Pseudomonas putida Glycosyl transferase, putative (PP_1786)

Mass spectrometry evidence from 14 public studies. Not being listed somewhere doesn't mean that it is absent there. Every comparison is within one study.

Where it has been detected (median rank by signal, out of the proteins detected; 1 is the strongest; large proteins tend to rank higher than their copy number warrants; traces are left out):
  cultured cells	rank 290 of 2000 (14 studies, middle half 160 to 330)

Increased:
  p-coumarate added to D-alanine and L-malate vs D-alanine and L-malate alone [engineered Pseudomonas putida KT2440 strain grown in M9 minimal medium]: 3.1x (n=3)
  CRISPRi of PP_0226, PP_0597, PP_4678 vs control strain [Pseudomonas putida KT2440 cultures]: 1.7x (n=3)
  CRISPRi of PP_0812, PP_0815 vs control strain [Pseudomonas putida KT2440 isoprenol-producing CRISPRi strains]: 2.6x (n=3)
  CRISPRi of PP_0812, PP_1769 vs control strain [Pseudomonas putida KT2440 isoprenol-producing CRISPRi strains]: 2.5x (n=3)
  CRISPRi of PP_0812, PP_4189 vs control strain [Pseudomonas putida KT2440 isoprenol-producing CRISPRi strains]: 2.9x (n=3)
  CRISPRi of PP_0813, PP_0814 vs control strain [Pseudomonas putida KT2440 isoprenol-producing CRISPRi strains]: 1.8x (n=3)
  CRISPRi PP_0368+PP_0751+PP_4189 vs control strain [Pseudomonas putida KT2440 CRISPRi strains engineered for isoprenol production]: 1.9x (n=3)
  CRISPRi PP_0812+PP_2136 vs control strain [Pseudomonas putida KT2440 CRISPRi strains engineered for isoprenol production]: 1.5x (n=3)
  CRISPRi PP_0814+PP_0815+PP_1506 vs control strain [Pseudomonas putida KT2440 CRISPRi strains engineered for isoprenol production]: 1.7x (n=3)

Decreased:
  fleQ deletion vs parent strain [engineered Pseudomonas putida KT2440 strain 2162 cells]: 2.3x (n=4)
  L-malate added to D-alanine vs D-alanine alone [engineered Pseudomonas putida KT2440 strain grown in M9 minimal medium]: 2.3x (n=3)
  evolved strain LSM1 vs parental strain JE3692, both in glucose minimal medium [cells of engineered Pseudomonas putida KT2440 strains]: 2.2x (n=4)
  evolved strain LSM1 vs parental strain JE3692, both in high sugar mixture medium [cells of engineered Pseudomonas putida KT2440 strains]: 2.4x (n=4)
  0.5 g/L isoprenol vs glucose [Pseudomonas putida KT2440 wild-type cells carrying plasmid pTE518]: 1.6x (n=2)
  1 g/L isoprenol vs glucose [Pseudomonas putida KT2440 wild-type cells carrying plasmid pTE518]: 1.9x (n=2)
  24 h vs 8 h in deepwell plates [Pseudomonas putida KT2440 engineered strain 2595]: 3.2x (n=3)
  48 h vs 8 h in deepwell plates [Pseudomonas putida KT2440 engineered strain 2595]: 2.8x (n=3); this study has 2 more such comparisons
  30 mM NaF vs no NaF in PP_3125 deletion [Pseudomonas putida KT2440 cells in early exponential growth]: 1.7x (n=3)
  acetate-evolved clone vs parental strain, both grown in 100 mM acetate [genome-reduced Pseudomonas putida KT2440 SEM1.4 cells grown on acetate minimal medium]: 7.2x (n=4)
  gacA E197K and fabB L77P double mutant vs parental strain, both grown in 100 mM acetate [genome-reduced Pseudomonas putida KT2440 SEM1.4 cells grown on acetate minimal medium]: 6.8x (n=4)

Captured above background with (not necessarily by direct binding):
  PQQ2 probe vs native PQQ [Pseudomonas putida KT2440 cells labeled in situ and enriched on streptavidin]: 2.5x (n=4)
  PQQ4 probe vs native PQQ [Pseudomonas putida KT2440 cells labeled in situ and enriched on streptavidin]: 2.2x (n=4)